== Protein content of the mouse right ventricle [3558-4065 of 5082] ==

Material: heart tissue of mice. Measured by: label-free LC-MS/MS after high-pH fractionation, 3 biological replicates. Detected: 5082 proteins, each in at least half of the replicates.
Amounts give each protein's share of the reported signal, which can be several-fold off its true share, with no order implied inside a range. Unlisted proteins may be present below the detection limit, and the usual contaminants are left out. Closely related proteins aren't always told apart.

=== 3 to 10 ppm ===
Abhd18 Protein ABHD18
Abr Active breakpoint cluster region-related protein
Acap2 Arf-GAP with coiled-coil, ANK repeat and PH domain-containing protein 2
Acsm5 Acyl-coenzyme A synthetase ACSM5, mitochondrial
Adcy6 adenylate cyclase 6
Aftph Aftiphilin
Agfg2 Arf-GAP domain and FG repeat-containing protein 2
Ago1 Protein argonaute-1
Ago3 Protein argonaute-3
Agpat2 1-acyl-sn-glycerol-3-phosphate acyltransferase beta
Akap7 A-kinase anchor protein 7 isoform gamma
Aldh1a2 Retinal dehydrogenase 2
Aldh1l1 Cytosolic 10-formyltetrahydrofolate dehydrogenase
Amfr E3 ubiquitin-protein ligase AMFR
Ano10 Anoctamin-10
Ano6 Anoctamin-6
Apod Apolipoprotein D
Arf4 ADP-ribosylation factor 4
Arhgap31 Rho GTPase-activating protein 31
Arhgef10l Rho guanine nucleotide exchange factor 10-like protein
Arl2 ADP-ribosylation factor-like protein 2
Armh3 Armadillo-like helical domain-containing protein 3
Arvcf armadillo repeat gene deleted in velo-cardio-facial syndrome
Asap1 Arf-GAP with SH3 domain, ANK repeat and PH domain-containing protein 1
Asap2 ArfGAP with SH3 domain, ankyrin repeat and PH domain 2
Atp11a Phospholipid-transporting ATPase IH
Atp1b2 Sodium/potassium-transporting ATPase subunit beta-2
Bad Bcl2-associated agonist of cell death
Bccip BRCA2 and CDKN1A-interacting protein
Bclaf1 Bcl-2-associated transcription factor 1
Bin1 Myc box-dependent-interacting protein 1
Bloc1s1 Biogenesis of lysosome-related organelles complex 1 subunit 1
Bloc1s4 Biogenesis of lysosome-related organelles complex 1 subunit 4
Bod1 Biorientation of chromosomes in cell division protein 1
Borcs6 BLOC-1-related complex subunit 6
Borcs7 BLOC-1-related complex subunit 7
Bsdc1 BSD domain-containing protein 1
Btnl9 Butyrophilin-like protein 9
C1qb Complement C1q subcomponent subunit B
C1ra/C1rb Complement C1r-A subcomponent
C1s1 complement component 1, s subcomponent 1
Ca14 Carbonic anhydrase 14
Camlg Guided entry of tail-anchored proteins factor CAMLG
Cask Peripheral plasma membrane protein CASK
Casp6 Caspase-6
Casz1 castor zinc finger 1
Cbx1 Chromobox protein homolog 1
Cc2d1b Coiled-coil and C2 domain-containing protein 1B
Ccdc171 Coiled-coil domain-containing protein 171
Ccdc43 Coiled-coil domain-containing protein 43
Ccdc50 Coiled-coil domain-containing protein 50
Ccpg1 Cell cycle progression protein 1
Ccz1 Vacuolar fusion protein CCZ1 homolog
Cd9 CD9 antigen
Cdc16 Cell division cycle protein 16 homolog
Cdc23 CDC23 cell division cycle 23
Cdc34 Ubiquitin-conjugating enzyme E2 R1
Cdc42ep4 Cdc42 effector protein 4
Cdc5l Cell division cycle 5-like protein
Cdk16 Cyclin-dependent kinase 16
Cdkn2aip CDKN2A interacting protein
Cdkn2c Cyclin-dependent kinase 4 inhibitor C
Cep170 centrosomal protein 170
Ces2g carboxylesterase 2G
Cfdp1 Craniofacial development protein 1
Coa5 Cytochrome c oxidase assembly factor 5
Cog7 component of oligomeric golgi complex 7
Commd2 COMM domain-containing protein 2
Commd5 COMM domain containing 5
Commd6 COMM domain-containing protein 6
Commd7 COMM domain-containing protein 7
Coq8b aarF domain containing kinase 4
Cox11 Cytochrome c oxidase assembly protein COX11, mitochondrial
Csad Cysteine sulfinic acid decarboxylase
Csnk1d Casein kinase I isoform delta
Csnk2a2 Casein kinase II subunit alpha'
Ctnnbl1 Beta-catenin-like protein 1
Ctsf Cathepsin F
Ctsl Procathepsin L
Cwc15 Spliceosome-associated protein CWC15 homolog
Cyth1 Cytohesin-1
Dab2ip Disabled homolog 2-interacting protein
Dap Death-associated protein 1
Dctn5 Dynactin subunit 5
Ddrgk1 DDRGK domain-containing protein 1
Ddx23 DEAD (Asp-Glu-Ala-Asp) box polypeptide 23
Ddx39a ATP-dependent RNA helicase DDX39A
Dgke Diacylglycerol kinase epsilon
Dgkz diacylglycerol kinase zeta
Diaph2 diaphanous homolog 2 (Drosophila)
Dlgap4 Disks large-associated protein 4
Dnajb6 DnaJ homolog subfamily B member 6
Dnajc2 DnaJ homolog subfamily C member 2
Dnm1 Dynamin-1
Dnm3 Dynamin-3
Dnmt1 DNA (cytosine-5)-methyltransferase 1
Dohh Deoxyhypusine hydroxylase
Dpm1 Dolichol-phosphate mannosyltransferase subunit 1
Dr1 Protein Dr1
Dtx3l E3 ubiquitin-protein ligase DTX3L
Efr3a Protein EFR3 homolog A
Elp4 Elongator complex protein 4
Emc10 ER membrane protein complex subunit 10
Emc3 ER membrane protein complex subunit 3
Emc9 ER membrane protein complex subunit 9
ENSMUSG00000024592 Glutaredoxin-like protein C5orf63 homolog
ENSMUSG00000050705 RIKEN cDNA 2310061I04 gene
Entpd2 Ectonucleoside triphosphate diphosphohydrolase 2
Erbin Erbin
Exoc2 Exocyst complex component 2
Exog endo/exonuclease (5-3), endonuclease G-like
F5 Coagulation factor V
Fam98c family with sequence similarity 98, member C
Fdps Farnesyl pyrophosphate synthase
Fer Tyrosine-protein kinase Fer
Fmnl1 Formin-like protein 1
Frmd8 FERM domain-containing protein 8
Fryl furry homolog-like (Drosophila)
Fsd1l fibronectin type III and SPRY domain containing 1-like
Fstl1 Follistatin-related protein 1
Fundc1 FUN14 domain-containing protein 1
Fuom Fucose mutarotase
Fyn Tyrosine-protein kinase Fyn
Gabarapl2 Gamma-aminobutyric acid receptor-associated protein-like 2
Ganc glucosidase, alpha
Gba1 Lysosomal acid glucosylceramidase
Gbp3 Guanylate-binding protein 3
Get4 Golgi to ER traffic protein 4 homolog
Ggcx Vitamin K-dependent gamma-carboxylase
Ghdc GH3 domain-containing protein
Gimap8 GTPase, IMAP family member 8
Glb1 Beta-galactosidase
Gltp Glycolipid transfer protein
Gm20521 predicted gene 20521
Gm7964 predicted gene 7964
Gna12 Guanine nucleotide-binding protein subunit alpha-12
Gnb4 Guanine nucleotide-binding protein subunit beta-4
Gng10 Guanine nucleotide-binding protein G(I)/G(S)/G(O) subunit gamma-10
Golga1 Golgin subfamily A member 1
Golph3 Golgi phosphoprotein 3
Gpam Glycerol-3-phosphate acyltransferase 1, mitochondrial
Gpat3 Glycerol-3-phosphate acyltransferase 3
Grk2 adrenergic receptor kinase, beta 1
Gstt3 Glutathione S-transferase theta-3
Gtf3c1 General transcription factor 3C polypeptide 1
Gtf3c5 General transcription factor 3C polypeptide 5
Gtpbp3 5-taurinomethyluridine-[tRNA] synthase subunit GTPB3, mitochondrial
Gucy1a1 Guanylate cyclase soluble subunit alpha-1
Gucy1b1 Guanylate cyclase soluble subunit beta-1
Gusb Beta-glucuronidase
Hacd3 Very-long-chain (3R)-3-hydroxyacyl-CoA dehydratase 3
Hbq1b hemoglobin, theta 1B
Hectd3 E3 ubiquitin-protein ligase HECTD3
Hexim1 Protein HEXIM1
Hpdl 4-hydroxyphenylpyruvate dioxygenase-like protein
Hsd17b7 3-keto-steroid reductase/17-beta-hydroxysteroid dehydrogenase 7
Hydin Hydrocephalus-inducing protein
Idi1 isopentenyl-diphosphate delta isomerase
Ifi204 Interferon-activable protein 204
Ifi35 Interferon-induced 35 kDa protein homolog
Ifit3 Interferon-induced protein with tetratricopeptide repeats 3
Igsf3 Immunoglobulin superfamily member 3
Ikbip IKBKB interacting protein
Il16 Pro-interleukin-16
Ints7 integrator complex subunit 7
Irf3 Interferon regulatory factor 3
Itgb2 integrin beta 2
Itpr1 Inositol 1,4,5-trisphosphate-gated calcium channel ITPR1
Jam2 Junctional adhesion molecule B
Jmjd7 Bifunctional peptidase and (3S)-lysyl hydroxylase Jmjd7
Kank1 KN motif and ankyrin repeat domains 1
Kdm3b Lysine-specific demethylase 3B
Kiaa1524 RIKEN cDNA C330027C09 gene
Kif16b Kinesin-like protein KIF16B
Kpna2 Importin subunit alpha-1
Lage3 EKC/KEOPS complex subunit Lage3
Lamtor4 Ragulator complex protein LAMTOR4
Larp4 La ribonucleoprotein domain family, member 4
Lgals9 Galectin-9
Lipt2 Octanoyl-[acyl-carrier-protein]:protein N-octanoyltransferase LIPT2, mitochondrial
Lmtk2 Serine/threonine-protein kinase LMTK2
Lonp2 Lon protease homolog 2, peroxisomal
Lpgat1 lysophosphatidylglycerol acyltransferase 1
Lrrc10 Leucine-rich repeat-containing protein 10
Lrrfip1 Leucine-rich repeat flightless-interacting protein 1
Lsmem1 Leucine-rich single-pass membrane protein 1
Lyve1 Lymphatic vessel endothelial hyaluronic acid receptor 1
Map2k6 Dual specificity mitogen-activated protein kinase kinase 6
Mapkapk3 MAP kinase-activated protein kinase 3
Mast2 microtubule associated serine/threonine kinase 2
Mcf2l mcf.2 transforming sequence-like
Mical1 [F-actin]-monooxygenase MICAL1
Mindy1 Ubiquitin carboxyl-terminal hydrolase MINDY-1
Mindy2 Ubiquitin carboxyl-terminal hydrolase MINDY-2
Mios GATOR2 complex protein MIOS
Mlst8 Target of rapamycin complex subunit LST8
Mms19 MMS19 nucleotide excision repair protein homolog
Mogs Mannosyl-oligosaccharide glucosidase
Mospd1 Motile sperm domain-containing protein 1
Mov10 Moloney leukemia virus 10
Mrpl33 Large ribosomal subunit protein bL33m
Mrpl35 Large ribosomal subunit protein bL35m
Mterf4 Transcription termination factor 4, mitochondrial
Mtif3 Translation initiation factor IF-3, mitochondrial
Mto1 mitochondrial translation optimization 1 homolog (S. cerevisiae)
Mtpap Poly(A) RNA polymerase, mitochondrial
Mustn1 Musculoskeletal embryonic nuclear protein 1
Myd88 Myeloid differentiation primary response protein MyD88
Myef2 Myelin expression factor 2
Myh10 Myosin-10
Myh7 Myosin-7
Naa20 N(alpha)-acetyltransferase 20, NatB catalytic subunit
Ncstn Nicastrin
Nectin2 Nectin-2
Nefm neurofilament, medium polypeptide
Nkiras2 NF-kappa-B inhibitor-interacting Ras-like protein 2
Npc1 NPC intracellular cholesterol transporter 1
Nudt14 nudix (nucleoside diphosphate linked moiety X)-type motif 14
Nup153 Nuclear pore complex protein Nup153
Nup58 Nucleoporin p58/p45
Nup88 Nuclear pore complex protein Nup88
Oard1 ADP-ribose glycohydrolase OARD1
Osgep O-sialoglycoprotein endopeptidase
Oxr1 Oxidation resistance protein 1
Pacs2 phosphofurin acidic cluster sorting protein 2
Pafah1b3 Platelet-activating factor acetylhydrolase IB subunit alpha1
Papln Papilin
Papss1 Bifunctional 3'-phosphoadenosine 5'-phosphosulfate synthase 1
Pcdh7 protocadherin 7
Pcm1 Pericentriolar material 1 protein
Pcmtd1 Protein-L-isoaspartate O-methyltransferase domain-containing protein 1
Pcsk6 proprotein convertase subtilisin/kexin type 6
Pde2a cGMP-dependent 3',5'-cyclic phosphodiesterase
Pde3a cGMP-inhibited 3',5'-cyclic phosphodiesterase 3A
Pde5a cGMP-specific 3',5'-cyclic phosphodiesterase
Pdlim7 PDZ and LIM domain protein 7
Pdpk1 3-phosphoinositide-dependent protein kinase 1
Pds5a PDS5, regulator of cohesion maintenance, homolog A (S. cerevisiae)
Pdzd8 PDZ domain-containing protein 8
Pggt1b protein geranylgeranyltransferase type I, beta subunit
Pgs1 CDP-diacylglycerol--glycerol-3-phosphate 3-phosphatidyltransferase, mitochondrial
Pik3r1 Phosphatidylinositol 3-kinase regulatory subunit alpha
Pkhd1l1 polycystic kidney and hepatic disease 1-like 1
Plbd1 phospholipase B domain containing 1
Plekha6 Pleckstrin homology domain-containing family A member 6
Plekhm2 pleckstrin homology domain containing, family M (with RUN domain) member 2
Plvap plasmalemma vesicle associated protein
Plxna4 Plexin-A4
Pofut2 GDP-fucose protein O-fucosyltransferase 2
Poglut1 Protein O-glucosyltransferase 1
Poglut2 Protein O-glucosyltransferase 2
Polr2e DNA-directed RNA polymerases I, II, and III subunit RPABC1
Polr2h DNA-directed RNA polymerases I, II, and III subunit RPABC3
Ppfia1 protein tyrosine phosphatase, receptor type, f polypeptide (PTPRF), interacting protein (liprin), alpha 1
Ppip5k1 Inositol hexakisphosphate and diphosphoinositol-pentakisphosphate kinase 1
Ppp1r21 Protein phosphatase 1 regulatory subunit 21
Ppp2r5c Serine/threonine-protein phosphatase 2A 56 kDa regulatory subunit gamma isoform
Ppp3cc Serine/threonine-protein phosphatase 2B catalytic subunit gamma isoform
Ppp4r3a SMEK homolog 1, suppressor of mek1 (Dictyostelium)
Prkar2b cAMP-dependent protein kinase type II-beta regulatory subunit
Prkcd Protein kinase C delta type
Pros1 Vitamin K-dependent protein S
Prox1 Prospero homeobox protein 1
Prpf4 U4/U6 small nuclear ribonucleoprotein Prp4
Prph peripherin
Psmb8 Proteasome subunit beta type-8
Psmd10 26S proteasome non-ATPase regulatory subunit 10
Psph Phosphoserine phosphatase
Ptgs1 Prostaglandin G/H synthase 1
Ptpn1 Tyrosine-protein phosphatase non-receptor type 1
Ptrhd1 Putative peptidyl-tRNA hydrolase PTRHD1
Pvalb Parvalbumin alpha
Pyhin1 Pyrin and HIN domain-containing protein 1
Qrich1 glutamine-rich 1
Rab22a Ras-related protein Rab-22A
Rab24 Ras-related protein Rab-24
Rab8b Ras-related protein Rab-8B
Rasgrp2 RAS guanyl-releasing protein 2
Rbbp6 E3 ubiquitin-protein ligase RBBP6
Rbks Ribokinase
Rbm12 RNA-binding protein 12
Rcc1 Regulator of chromosome condensation
Rel reticuloendotheliosis oncogene
Rnf2 E3 ubiquitin-protein ligase RING2
Rnf213 ring finger protein 213
Rp2 Protein XRP2
Rpap3 RNA polymerase II-associated protein 3
Rps6ka5 Ribosomal protein S6 kinase alpha-5
Rtf1 RNA polymerase-associated protein RTF1 homolog
Rxrg/Rxra Retinoic acid receptor RXR-gamma
S100a8 Protein S100-A8
Sbf1 Myotubularin-related protein 5
Scn7a Sodium channel protein type 7 subunit alpha
Scrn1 Secernin-1
Scyl1 SCY1-like 1 (S. cerevisiae)
Sdhaf3 Succinate dehydrogenase assembly factor 3, mitochondrial
Sec14l2 SEC14-like protein 2
Sec23b Protein transport protein Sec23B
Selenof selenoprotein
Selenom Selenoprotein M
Sephs2 Selenide, water dikinase 2
Sfxn1 Sideroflexin-1
Sik2 salt inducible kinase 2
Sike1 Suppressor of IKBKE 1
Slc12a2 solute carrier family 12, member 2
Slc4a3 Anion exchange protein 3
Slc9a1 Sodium/hydrogen exchanger 1
Smap Small acidic protein
Smco1 Single-pass membrane and coiled-coil domain-containing protein 1
Smpd1 Sphingomyelin phosphodiesterase
Snapin SNARE-associated protein Snapin
Snx7 sorting nexin 7
Sparcl1 SPARC-like protein 1
Spon1 Spondin-1
Ssr1 Translocon-associated protein subunit alpha
Ssr4 Translocon-associated protein subunit delta
Stambp STAM-binding protein
Stard10 START domain-containing protein 10
Stat6 Signal transducer and transcription activator 6
Strip2 Striatin-interacting proteins 2
Stx18 Syntaxin-18
Stx8 Syntaxin-8
Styxl2 Serine/threonine/tyrosine-interacting-like protein 2
Tax1bp1 Tax1-binding protein 1 homolog
Tbc1d22a TBC1 domain family member 22A
Tbc1d5 TBC1 domain family member 5
Tdrd3 Tudor domain-containing protein 3
Thap4 Peroxynitrite isomerase THAP4
Thbs4 Thrombospondin-4
Them6 Protein THEM6
Thyn1 Thymocyte nuclear protein 1
Timp3 Metalloproteinase inhibitor 3
Tmcc1 Transmembrane and coiled-coil domains protein 1
Tmcc3 Transmembrane and coiled-coil domain protein 3
Tmco1 Calcium load-activated calcium channel
Tmem126b Complex I assembly factor TMEM126B, mitochondrial
Tmem41b Transmembrane protein 41B
Tmem43 Transmembrane protein 43
Tnpo3 Transportin-3
Tomm7 Mitochondrial import receptor subunit TOM7 homolog
Top1 DNA topoisomerase 1
Trappc10 Trafficking protein particle complex subunit 10
Trappc12 Trafficking protein particle complex subunit 12
Trappc13 Trafficking protein particle complex subunit 13
Trappc9 Trafficking protein particle complex subunit 9
Treml1 Trem-like transcript 1 protein
Trim3 Tripartite motif-containing protein 3
Trir Telomerase RNA component interacting RNase
Trub2 Pseudouridylate synthase TRUB2, mitochondrial
Tubb4a Tubulin beta-4A chain
Txlna Alpha-taxilin
Ube2l6 Ubiquitin/ISG15-conjugating enzyme E2 L6
Uck1 uridine-cytidine kinase 1
Uckl1 Uridine-cytidine kinase-like 1
Ufsp1 Ufm1-specific protease 1
Usp13 Ubiquitin carboxyl-terminal hydrolase 13
Usp25 Ubiquitin carboxyl-terminal hydrolase 25
Vac14 Protein VAC14 homolog
Vps11 Vacuolar protein sorting-associated protein 11 homolog
Vps18 Vacuolar protein sorting-associated protein 18 homolog
Vps37a Vacuolar protein sorting-associated protein 37A
Vps51 vacuolar protein sorting 51 homolog (S. cerevisiae)
Vps53 Vacuolar protein sorting-associated protein 53 homolog
Wdr45b WD repeat domain phosphoinositide-interacting protein 3
Wipi2 WD repeat domain phosphoinositide-interacting protein 2
Wnk2 WNK lysine deficient protein kinase 2
Xrn1 5-3 exoribonuclease 1
Ybx2 Y box protein 2
Ylpm1 YLP motif containing 1
Ythdf2 YTH domain-containing family protein 2
Zbtb20 Zinc finger and BTB domain-containing protein 20
Zc3h14 Zinc finger CCCH domain-containing protein 14
Zfp638 zinc finger, matrin-like
Znrd2 Protein ZNRD2
Zranb2 Zinc finger Ran-binding domain-containing protein 2

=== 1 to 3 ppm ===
Aamp angio-associated migratory protein
Abi3bp ABI gene family, member 3 (NESH) binding protein
Adam17 Disintegrin and metalloproteinase domain-containing protein 17
Adam9 a disintegrin and metallopeptidase domain 9 (meltrin gamma)
Adcy9 Adenylate cyclase type 9
Adgrf5 Adhesion G protein-coupled receptor F5
Agtpbp1 Cytosolic carboxypeptidase 1
AI182371 expressed sequence AI182371
Ankrd44 ankyrin repeat domain 44
Apbb1 amyloid beta (A4) precursor protein-binding, family B, member 1
Arhgap35 Rho GTPase-activating protein 35
Arl6ip1 ADP-ribosylation factor-like protein 6-interacting protein 1
Atp5sl ATP5S-like
Atp7a ATPase, Cu++ transporting, alpha polypeptide
Bax Apoptosis regulator BAX
Bcas3 breast carcinoma amplified sequence 3
Bloc1s2 Biogenesis of lysosome-related organelles complex 1 subunit 2
C1qc Complement C1q subcomponent subunit C
Ccdc12 Coiled-coil domain-containing protein 12
Ccdc91 Coiled-coil domain-containing protein 91
Ccny Cyclin-Y
Cers4 Ceramide synthase 4
Cnrip1 CB1 cannabinoid receptor-interacting protein 1
Cog4 Conserved oligomeric Golgi complex subunit 4
Commd8 COMM domain-containing protein 8
Crybg3 beta-gamma crystallin domain containing 3
Csdc2 Cold shock domain-containing protein C2
Ctnna2 Catenin alpha-2
Dnaaf10 Dynein axonemal assembly factor 10
Dock7 dedicator of cytokinesis 7
Dpysl5 Dihydropyrimidinase-related protein 5
Dusp28 Dual specificity phosphatase 28
Eif2d Eukaryotic translation initiation factor 2D
Eloa Elongin-A
Epha4 Ephrin type-A receptor 4
Eps8 Epidermal growth factor receptor kinase substrate 8
Ergic3 Endoplasmic reticulum-Golgi intermediate compartment protein 3
Exoc6 exocyst complex component 6
Fcsk L-fucose kinase
Fkbp7 Peptidyl-prolyl cis-trans isomerase FKBP7
Fntb Protein farnesyltransferase subunit beta
Gde1 Glycerophosphodiester phosphodiesterase 1
Gm2a Ganglioside GM2 activator
Gnai3 Guanine nucleotide-binding protein G(i) subunit alpha-3
Gng2 Guanine nucleotide-binding protein G(I)/G(S)/G(O) subunit gamma-2
Gnpda2 Glucosamine-6-phosphate deaminase 2
Gtf2f2 General transcription factor IIF subunit 2
Gtpbp10 GTP-binding protein 10
Hacd1 protein tyrosine phosphatase-like (proline instead of catalytic arginine), member a
Hacl1 2-hydroxyacyl-CoA lyase 1
Hgfac Hepatocyte growth factor activator serine protease
Hmcn2 Hemicentin-2
Hnrnph3 heterogeneous nuclear ribonucleoprotein H3
Hspa14 Heat shock 70 kDa protein 14
Igfals insulin-like growth factor binding protein, acid labile subunit
Inpp5d Phosphatidylinositol 3,4,5-trisphosphate 5-phosphatase 1
Itfg2 KICSTOR complex protein ITFG2
Jchain Immunoglobulin J chain
Jmy junction-mediating and regulatory protein
Larp4b La-related protein 4B
Ltbp1 Latent-transforming growth factor beta-binding protein 1
Lyrm2 LYR motif-containing protein 2
Magt1 Dolichyl-diphosphooligosaccharide--protein glycosyltransferase subunit MAGT1
Man1a1 Mannosyl-oligosaccharide 1,2-alpha-mannosidase IA
Masp1 Mannan-binding lectin serine protease 1
Mbd2 Methyl-CpG-binding domain protein 2
Mgl2 macrophage galactose N-acetyl-galactosamine specific lectin 2
Mink1 misshapen-like kinase 1 (zebrafish)
Mrm2 rRNA methyltransferase 2, mitochondrial
Nbeal1 neurobeachin like 1
Nck2 Cytoplasmic protein NCK2
Ndrg4 Protein NDRG4
Neurl2 neuralized-like 2 (Drosophila)
Nop56 Nucleolar protein 56
Nrip2 Nuclear receptor-interacting protein 2
Nt5e 5'-nucleotidase
Nudt16 U8 snoRNA-decapping enzyme
Ociad2 OCIA domain-containing protein 2
Osgepl1 tRNA N6-adenosine threonylcarbamoyltransferase, mitochondrial
Otud7b OTU domain-containing protein 7B
Pcolce Procollagen C-endopeptidase enhancer 1
Pgm2l1 Glucose 1,6-bisphosphate synthase
Pi4k2a Phosphatidylinositol 4-kinase type 2-alpha
Pin4 Peptidyl-prolyl cis-trans isomerase NIMA-interacting 4
Plcl1 Inactive phospholipase C-like protein 1
Plekha5 pleckstrin homology domain containing, family A member 5
Pml Protein PML
Pnpla2 Patatin-like phospholipase domain-containing protein 2
Polb DNA polymerase beta
Polr2a DNA-directed RNA polymerase II subunit RPB1
Ppie Peptidyl-prolyl cis-trans isomerase E
Ppp1r8 Nuclear inhibitor of protein phosphatase 1
Ppp2r1b protein phosphatase 2, regulatory subunit A, beta
Ptgr1 Prostaglandin reductase 1
Pvr poliovirus receptor
Qtrt1 Queuine tRNA-ribosyltransferase catalytic subunit 1
Ralgapa1 Ral GTPase activating protein, alpha subunit 1
Rbp7 Retinoid-binding protein 7
Retreg1 Reticulophagy regulator 1
Rhag Ammonium transporter Rh type A
Rmdn2 Regulator of microtubule dynamics protein 2
Rnf181 E3 ubiquitin-protein ligase RNF181
Rrm1 Ribonucleoside-diphosphate reductase large subunit
Saraf transmembrane protein 66
Scpep1 Retinoid-inducible serine carboxypeptidase
Scyl2 SCY1-like protein 2
Selenot Thioredoxin reductase-like selenoprotein T
Serpine2 Glia-derived nexin
Sil1 Nucleotide exchange factor SIL1
Slc25a40 Mitochondrial glutathione transporter SLC25A40
Smarcc1 SWI/SNF complex subunit SMARCC1
Spcs3 Signal peptidase complex subunit 3
Srr Serine racemase
Stx6 Syntaxin-6
Supt4h1a Transcription elongation factor SPT4-A
Syn1 Synapsin-1
Tbk1 Serine/threonine-protein kinase TBK1
Tdrd7 Tudor domain-containing protein 7
Tdrkh Tudor and KH domain-containing protein
Tfb1m Dimethyladenosine transferase 1, mitochondrial
Tfb2m Dimethyladenosine transferase 2, mitochondrial
Tgtp1 T cell specific GTPase 1
Thnsl2 Threonine synthase-like 2
Tom1l1 target of myb1-like 1 (chicken)
Tssc1 tumor suppressing subtransferable candidate 1
Tubb3 Tubulin beta-3 chain
Uprt Uracil phosphoribosyltransferase homolog
Vamp5 Vesicle-associated membrane protein 5
Vcam1 vascular cell adhesion molecule 1
Wdr82 WD repeat-containing protein 82
Xrcc6 X-ray repair complementing defective repair in Chinese hamster cells 6
Yy1 Transcriptional repressor protein YY1
Znf207 BUB3-interacting and GLEBS motif-containing protein ZNF207